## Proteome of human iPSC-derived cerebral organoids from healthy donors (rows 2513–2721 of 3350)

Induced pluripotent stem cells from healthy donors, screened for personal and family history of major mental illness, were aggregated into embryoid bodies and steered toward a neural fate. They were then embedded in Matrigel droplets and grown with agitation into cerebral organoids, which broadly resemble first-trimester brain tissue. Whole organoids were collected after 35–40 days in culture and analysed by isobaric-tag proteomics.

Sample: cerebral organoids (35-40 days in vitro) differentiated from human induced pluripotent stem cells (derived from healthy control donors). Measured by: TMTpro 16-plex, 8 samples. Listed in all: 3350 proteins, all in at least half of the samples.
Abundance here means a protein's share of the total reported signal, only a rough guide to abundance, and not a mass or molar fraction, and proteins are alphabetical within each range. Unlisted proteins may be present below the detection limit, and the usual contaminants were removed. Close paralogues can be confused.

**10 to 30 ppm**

ACBD3
ACBD6
ACOT9
ACSL5
ACTA1
ACTR10
ADA
ADGRL3
ADPGK
AGO1/AGO3/AGO4
AKAP17A
ALAD
ANO6
ARAP1
ARMCX3
ARRB1/ARRB2
ARVCF
ATL2/ATL1
BRCC3
CACNA2D2
CAMK2G
CBX1
CCDC50
CD151
CD63
CDC16
CDH11
CHCHD2/CHCHD2P9
CNOT3
CPT2
CRACD
CRELD2
CST3
CTR9
DBT
DDX24
DIS3
DLG1
DNPEP
DOCK1
DPM3
EHMT2
ELOA
ELP1
EMC3
EMG1
EXOSC9
F11R
FAF1
FANCI
FBLL1
FBXO7
FLRT2
FMO1
FRAS1
FYN
GALNT2
GDPD1
GET1
GET4
GGCX
GLYAT
GM2A
GMDS
GNA13
GPC2
GPX8
GRWD1
GSN
GTF3C3
GTF3C4
GUK1
H6PD
HKDC1
HSPBP1
HYPK
IAH1
IDH3B
IMPA1
ITGAV
ITPA
IVNS1ABP
KCTD15
KRT19
LAMA4
LGMN
LMAN2L
LNPK
LRBA
M6PR
MARCHF5
MAT1A
METTL16
MINPP1
MOXD1
MRPL9
MRPS34
MRRF
MSH3
MSI2
MTCH1
MTCH2
MTOR
MVP
NAPRT
NAXD
NCDN
NCK2
NDUFB6
NDUFS5
NDUFS6
NFS1
NME1
NOL9
NQO1
NSA2
NUDT11/NUDT10/NUDT4
ORC3
PAFAH1B2
PALS2
PANK1/PANK2/PANK3
PAPOLA/PAPOLB
PAPSS2
PC
PDE12
PGM2L1
PIK3C2A
PIP4K2B
PITHD1
PML
PNPT1
PPP1CC
PPP4R1
PRPF4
PRPSAP1
PRUNE1
PTGIS
PUDP
QRICH1
RAB21
RAB34
RAB5A
RALGAPB
RBM12B
RBM15
RFLNA
RNASET2
RNF20
RP2
RPS4Y2
RPTOR
RRAS2
RRP1
RSRC2
RTL8C/RTL8B/RTL8A
SCFD2
SCYL1
SEC63
SEL1L
SEPTIN8
SLC25A12
SLC4A7
SLIT2
SMAP
SMAP1
SMARCA2
SMARCD3
SMYD5
SNX15
SORBS3
SPAG9
SPTLC1
SRGAP2/SRGAP2B/SRGAP2C
SRPK2/SRPK3
STK38/STK38L
STX7
SULT2A1
SUMF2
TAB1
TARS2
TBC1D9B/TBC1D9
TBCE
TBCK
TBL1XR1/TBL1Y/TBL1X
TGM2
THNSL1
TIAL1
TM9SF2
TMEM30A
TNNC2
TOR1AIP1
TPPP3
TRAPPC11
TRIM24
TRIO
TRIP12
TSC22D2/TSC22D1
TSR2
TUBGCP2
UBXN4
USP15
VPS16
VPS33A
WDR13
WDR37
WDR70
ZMYM2
ZMYM3
ZPR1